Title: tRNA (guanine(26)-N(2))-dimethyltransferase (Trmt1) in Mus musculus

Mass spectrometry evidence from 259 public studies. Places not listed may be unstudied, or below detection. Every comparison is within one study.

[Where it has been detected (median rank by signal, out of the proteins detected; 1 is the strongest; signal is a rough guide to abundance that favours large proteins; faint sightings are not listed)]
* 3T3-L1 adipocytes  no. 96 of 3000 (1 study)
* primary neurons  no. 430 of 9200 (1 study)
* activated CD4+ T cells  no. 590 of 4600 (2 studies, 570 to 610)
* naive CD4+ T cells  no. 1100 of 4200 (2 studies, 900 to 1200)
* spermatogonia  no. 1300 of 5900 (2 studies, 1100 to 1500)
* ML-1 cells  no. 1600 of 7000 (1 study)
* lung adenocarcinoma cells  no. 1500 of 5500 (1 study)
* Pfa1 cells  no. 1300 of 4100 (1 study)
* MH22a cells  no. 1700 of 6300 (1 study)
* spermatocytes  no. 1900 of 7000 (1 study)
* NSC-34 cells  no. 1800 of 6300 (1 study)
* neuroblastoma tumor  no. 2100 of 8200 (2 studies, 2000 to 2200)
* subcutaneous adipose tissue  no. 2200 of 8700 (1 study)
* KPK cells  no. 1400 of 3700 (1 study)
* oocytes  no. 1700 of 4700 (2 studies, 900 to 2400)
* retinal progenitor cells  no. 1700 of 4700 (1 study)
* visceral adipose tissue  no. 2300 of 8700 (1 study)
* embryonic stem cells  no. 1800 of 5100 (22 studies, middle half 1500 to 2200)
* BMA3.1A7 cells  no. 1900 of 5500 (1 study)
* gastruloids  no. 1800 of 5000 (1 study)
* MPC3 cells  no. 1300 of 2500 (1 study)
* LM3 cells  no. 1900 of 5800 (1 study)
* small cell lung cancer cells  no. 2000 of 5700 (1 study)
* N9 microglia  no. 2100 of 6300 (1 study)
* blood progenitor cells  no. 2400 of 8300 (1 study)
* CGR8 cells  no. 2100 of 6000 (1 study)
* B16-F10 cells  no. 2300 of 7400 (1 study)
* Ba/F3 cells  no. 2000 of 5300 (2 studies, 1600 to 2300)
* pluripotent stem cells  no. 2300 of 7000 (1 study)
* Th17 cells  no. 2200 of 6000 (1 study)
* induced regulatory T cells  no. 1700 of 3800 (1 study)
* MutuDC cells  no. 2300 of 6400 (1 study)
* E0771 cells  no. 2300 of 6000 (1 study)
* colon (Mus musculus with Citrobacter rodentium)  no. 2000 of 4700 (1 study)
* mini-oocytes  no. 2300 of 6000 (1 study)
* activated B cells  no. 2600 of 7800 (2 studies, 2100 to 3100)
* hepatoma cells  no. 2800 of 8600 (1 study)
* RAW264.7 cells  no. 2200 of 5300 (3 studies, 2200 to 2400)
* CD8+ T cells  no. 2500 of 6800 (10 studies, middle half 2200 to 2900)
* spinal cord macrophages  no. 2800 of 8400 (1 study)
* pancreatic cancer organoids  no. 2200 of 5100 (1 study)
* round spermatids  no. 2400 of 6100 (2 studies, 2200 to 2600)
* NIH-3T3 cells  no. 2300 of 5300 (6 studies, 1200 to 3000)
* MII oocytes  no. 2300 of 5200 (2 studies, 2100 to 2500)
* C2C12 myotubes  no. 2300 of 5400 (2 studies, 1700 to 2900)
* head  no. 2400 of 5800 (1 study)
* blastocyst  no. 2300 of 5200 (2 studies, 1800 to 2800)
* mIMCD-3 cells  no. 2300 of 5100 (2 studies, 2200 to 2500)
* BV-2 cells  no. 2500 of 6000 (5 studies, 1000 to 3400)
* late 1-cell embryo  no. 2400 of 5200 (2 studies)
* muscle stem cells  no. 2700 of 6900 (1 study)
* J774A.1 cells  no. 2600 of 5900 (1 study)
* anterior presomitic mesoderm  no. 2900 of 7500 (1 study)
* IMG microglial cells  no. 3000 of 7700 (2 studies, 2500 to 3500)
* somites  no. 3000 of 7500 (1 study)
* late 2-cell embryo  no. 2500 of 5200 (2 studies, 2400 to 2500)
* posterior presomitic mesoderm  no. 3000 of 7400 (1 study)
* embryonic fibroblasts  no. 2800 of 6400 (18 studies, middle half 2200 to 3400)
* Th2 cells  no. 2900 of 7200 (2 studies, 2200 to 3600)
* embryo  no. 2500 of 5400 (2 studies, 2200 to 2800)
* intestinal crypts  no. 2200 of 4100 (1 study)
* KP-1 cells  no. 2100 of 3600 (1 study)
* thymus  no. 3200 of 8000 (1 study)
* MEF cells  no. 2500 of 5100 (1 study)
* full-grown oocytes  no. 2300 of 4200 (1 study)
* retina  no. 3000 of 7300 (1 study)
* testis  no. 2900 of 6600 (6 studies, 2600 to 3600)
* C2C12 cells  no. 2800 of 6100 (2 studies, 2400 to 3300)
* podocytes  no. 3200 of 7400 (1 study)
* AML cells  no. 2800 of 5600 (1 study)
* B cells  no. 3100 of 6800 (2 studies, 3000 to 3300)
* cytotoxic T cells  no. 3100 of 6600 (5 studies, 2600 to 3700)
* colon epithelial cells  no. 3000 of 6200 (2 studies, 1300 to 4800)
* cortical astrocytes  no. 3100 of 6500 (1 study)
* pancreatic epithelial cells  no. 2900 of 5400 (1 study)
* NCU10K cells  no. 2400 of 3600 (1 study)
* Hepa 1-6 cells  no. 3100 of 6100 (2 studies, 2700 to 3500)
* cortical neurons  no. 3100 of 6200 (4 studies, 2400 to 4100)
* bEnd.3 cells  no. 2900 of 5300 (2 studies, 2700 to 3100)
* glomerulus  no. 3200 of 6300 (1 study)
* kidney medullary cells  no. 2600 of 4200 (1 study)
* Neuro-2a cells  no. 3400 of 7200 (2 studies, 1900 to 5000)
* immortalized macrophages  no. 2800 of 4900 (1 study)
* T cells  no. 3300 of 6800 (2 studies, 3200 to 3400)
* AML12 cells  no. 2600 of 4100 (3 studies, 2300 to 2900)
* bone marrow inflammatory monocytes  no. 3300 of 6700 (1 study)
* midbrain  no. 2900 of 5100 (1 study)
* primary myoblasts  no. 3200 of 6000 (1 study)
* immortalized bone marrow-derived macrophages  no. 2900 of 5100 (3 studies, 2100 to 3000)
* lymph node T cells  no. 3400 of 7000 (1 study)
* embryo head  no. 3500 of 7400 (1 study)
* CLU177 cells  no. 2700 of 4100 (1 study)
* tenocytes  no. 3300 of 6200 (1 study)
* fibroblasts  no. 3300 of 6400 (2 studies, 2000 to 4600)
* neocortex  no. 3000 of 5100 (1 study)
* pancreatic cancer cells  no. 3600 of 7100 (1 study)
* lung tumor  no. 2900 of 4400 (1 study)
* cortical neurons (Mus musculus with West Nile virus)  no. 3100 of 4800 (1 study)
* forebrain excitatory neurons  no. 3000 of 4700 (1 study)
* bone marrow-derived macrophages  no. 4000 of 7800 (3 studies, 2300 to 5100)
* spinal cord neural stem cells  no. 3300 of 5400 (1 study)
* kidney glomerulus  no. 4200 of 8800 (1 study)
* Hoxb8 progenitor cells  no. 3200 of 4800 (1 study)
* heart  no. 3600 of 6000 (2 studies, 3300 to 3900)
* liver  no. 3800 of 6500 (22 studies, middle half 3300 to 4200)
* microglia  no. 4000 of 7200 (4 studies, 2200 to 5500)
* pancreatic islets  no. 4400 of 8500 (2 studies, 4200 to 4500)
* gonadal white adipocytes  no. 4200 of 7600 (1 study)
* hepatocytes  no. 4200 of 7700 (2 studies, 3700 to 4700)
* cerebral cortex  no. 4300 of 7700 (2 studies, 3600 to 4900)
* hematopoietic progenitor cells  no. 4000 of 6600 (1 study)
* CD4+ T cells  no. 4100 of 7100 (5 studies, 3400 to 4500)
* paw skin  no. 4200 of 6900 (2 studies, 4100 to 4400)
* pancreas  no. 4400 of 7400 (2 studies, 3900 to 4900)
* kidney  no. 4400 of 7400 (4 studies, 3500 to 5000)
* cardiac outflow tract  no. 4100 of 6200 (1 study)
* spleen  no. 4700 of 8100 (7 studies, 4100 to 5600)
* mast cells  no. 4200 of 6600 (1 study)
* lung  no. 5100 of 9400 (2 studies, 4500 to 5700)
* ovary  no. 4700 of 7900 (1 study)
* kidney tubules  no. 4300 of 6600 (1 study)
* intestinal epithelial cells  no. 4600 of 7300 (1 study)
* colon  no. 5100 of 8800 (3 studies, 1300 to 5500)
* large intestine  no. 4700 of 7300 (1 study)
* spinal cord stem cell cultures  no. 4800 of 7700 (1 study)
* spinal cord  no. 4600 of 6900 (1 study)
* bone marrow  no. 4800 of 7600 (2 studies, 4100 to 5600)
* brain  no. 5000 of 8100 (6 studies, 4600 to 5600)
* dorsal root ganglion  no. 5300 of 8800 (2 studies, 5200 to 5400)
* glomeruli  no. 5600 of 9700 (1 study)
* MIN6 cells  no. 5300 of 8300 (1 study)
* hippocampus  no. 5200 of 8000 (2 studies, 5000 to 5500)
* thalamus  no. 5600 of 8800 (1 study)
* hippocampal neurons  no. 5400 of 8000 (1 study)
* thoracic aorta  no. 5500 of 7900 (1 study)
* striatum  no. 5900 of 8800 (1 study)

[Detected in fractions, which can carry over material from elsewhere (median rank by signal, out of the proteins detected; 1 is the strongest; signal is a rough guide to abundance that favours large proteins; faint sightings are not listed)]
* embryonic stem cells, chromatin  no. 900 of 5600 (2 studies, 840 to 960)
* early differentiated embryonic stem cells, chromatin  no. 1000 of 4200 (1 study)
* epiblast stem cells, chromatin  no. 1100 of 4000 (1 study)
* stem cells, chromatin  no. 1300 of 4600 (1 study)
* C2C12 cells, cytoplasm  no. 1900 of 6900 (1 study)
* bone marrow, cytoplasm  no. 2300 of 8000 (1 study)

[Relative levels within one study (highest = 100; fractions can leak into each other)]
* blastocyst 100, 8-cell embryo 59, late 1-cell embryo 56, MII oocytes 54, down to 4-cell embryo 44
* BV-2 cells 100, microglia 33, cultured microglia 12
* liver 100, kidney 67, brain 42
* fractions of neural stem cells: cytosol 100, whole 47, nucleus 16

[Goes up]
* primary B cells from mouse lymph nodes, activated in culture | LPS + IL-4 stimulation vs naive | 2× (n=3)
* primary B cells from mouse lymph nodes | activated vs naive | 1.6× (n=3)
* CD19+ B cells sorted from lymph nodes of adult C57BL/6 mice | LPS and IL-4 (24 h) vs naive | 1.7× (n=3)
* B cells purified from lymph nodes of adult C57BL/6 mice | anti-CD40 + IL-4 (40 h) vs naive | 1.7× (n=3)
* B cells purified from lymph nodes of adult C57BL/6 mice | anti-IgM (40 h) vs naive | 1.6× (n=3)
* B cells purified from lymph nodes of adult C57BL/6 mice | anti-IgM + anti-CD40 (40 h) vs naive | 1.8× (n=3)
* B cells purified from lymph nodes of adult C57BL/6 mice | anti-IgM + anti-CD40 + IL-4 (40 h) vs naive | 1.8× (n=3)
* B cells purified from lymph nodes of adult C57BL/6 mice | anti-IgM + IL-4 (40 h) vs naive | 1.6× (n=3)
* C2C12 mouse myoblast cell lysates | Igf2 GGCT motif deletion vs wild type | 2.4×
* C2C12 mouse myotubes | sorafenib vs DMSO | 1.7× (n=3)
* CD8+ T cells from wild-type mice | CD3/CD28 stimulation for 48 h vs not stimulated, Foxk1 knockout | 1.5× (n=4)
* immortalized bone-marrow-derived macrophages from mice | Pam3CSK4 priming then transfected Kdo2-lipid A vs untreated | 2× (n=3)
* immortalized bone-marrow-derived macrophages from mice | Pam3CSK4 priming then transfected lipid IVa vs untreated | 1.8× (n=3)
* liver of mice | liver-specific Lonp1 knockout vs wild type | 2.2× (n=3)
* allograft tumors of mouse melanoma cells grown in C57BL/6 mice | Ndufs4 knockout vs non-targeting control | 1.6× (n=4)
* naive CD4+ T cells purified from spleens of mice | 24 h activation with anti-CD3/CD28 vs resting, young mice | 4.8× (n=3)
* neural stem cells differentiated in culture from mouse E14 embryonic stem cells | Mettl9 knockout vs wild type | 1.5× (n=3)
* cultured NG2-positive pericytes from mouse skin | siRNA knockdown vs negative control siRNA | 1.7× (n=3)

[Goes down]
* splenic follicular B cells from mice, sorted and activated in culture with anti-IgM and IL-4 for 24 h | Myc knockout vs control | 1.7× (n=3)
* brain of C57BL/6J mice | 4 weeks vs 1 week of age | 1.6× (n=9)
* mouse embryonic fibroblasts and early iPSC colonies during reprogramming with Yamanaka factors | CYLD-deficient vs wild-type, day 3 of reprogramming | 1.9× (n=3)
* mouse embryonic fibroblasts and early iPSC colonies during reprogramming with Yamanaka factors | CYLD-deficient vs wild-type, day 4 of reprogramming | 1.9× (n=3)
* kidney of 21-month-old male C57BL/6J mice | young plasma sEV injection vs PBS injection | 1.4× (n=4)
* liver of mice | advanced NASH (fibrotic) vs normal | 1.9× (n=8)
* cultured primary mouse mast cells | IgE and IL-4 vs untreated | 1.5× (n=4)
* mouse embryonic fibroblast (MEF) cells | osmotic stress (sucrose 450 mosm/L, 24 h) vs control medium, both mock transfected | 1.7× (n=5)
* mouse embryonic fibroblast (MEF) cells | osmotic stress (sucrose 450 mosm/L, 24 h) vs control medium, both Bpgm knockdown | 1.9× (n=5)
* oocytes isolated from mouse ovaries | postnatal day 5 vs day 2 | 1.9× (n=6)
* oocytes isolated from mouse ovaries | postnatal day 15 vs day 10 | 2.2× (n=6)

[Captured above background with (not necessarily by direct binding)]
* streptavidin pull-downs of EdU-labelled DNA-bound proteins from murine polyomavirus-infected C57 mouse embryonic fibroblasts | EdU pulse-chase (2 h) vs DMSO control with 2 h chase | quantified only in Chase EdU (n=5)

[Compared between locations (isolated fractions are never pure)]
* extracellular vesicles from mouse 4T1 breast cancer cells | MoVes vs large EVs | 1.9× lower (n=3)
* fractions of E14 mouse embryonic stem cells | nuclear extract vs cytosolic fraction | 8.3× lower (n=2)
* Mus musculus | kidney vs brain | 1.5× higher (n=2)
* Mus musculus | liver vs brain | 2.3× higher (n=2)
* mouse neural stem cells | nucleus vs whole cell input | 2.8× lower (n=4)
* mouse neural stem cells | nucleus vs cytosol | 5.7× lower (n=4)

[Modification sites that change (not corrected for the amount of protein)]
* S121 phosphorylation (Q3TX08): mouse 3T3-L1 adipocytes differentiated in culture | dexamethasone vs untreated, both unstimulated | 1.6× lower (n=4)
* S121 phosphorylation (Q3TX08): mouse Ba/F3 pro-B cells expressing JAK2 V617F | Ybx1 shRNA knockdown vs non-targeting shRNA | 1.7× lower (n=4)
* S121 phosphorylation (Q3TX08): quiescent primary lung fibroblasts from mice, grown to confluence in culture | 450 mOsm/l medium vs 350 mOsm/l control, both at 37 °C | 1.3× lower (n=2)
* S121 phosphorylation (Q3TX08): mouse NIH3T3 cell clones stably expressing human Erk1 | day 3 vs day 1 after plating, Erk1 R84H | 1.9× higher (n=3)
* S35 phosphorylation (Q3TX08): mouse 3T3-L1 adipocytes differentiated in culture | TNF vs untreated, both unstimulated | 1.6× lower (n=4)
* S35 phosphorylation (Q3TX08): mouse Ba/F3 pro-B cells expressing JAK2 | JAK2 V617F vs wild-type JAK2, both untreated | 2.3× lower (n=4)
* S35 phosphorylation (Q3TX08): mouse Ba/F3 pro-B cells expressing JAK2 | ruxolitinib and EPO vs EPO alone, wild-type JAK2 | 1.7× lower (n=4)
* S513 phosphorylation (Q3TX08): ULK1/ULK2 double knockout mouse embryonic fibroblasts | HBSS starvation (1 h) vs fed DMEM, in ULK1-re-expressing cells | 2.7× higher (n=5)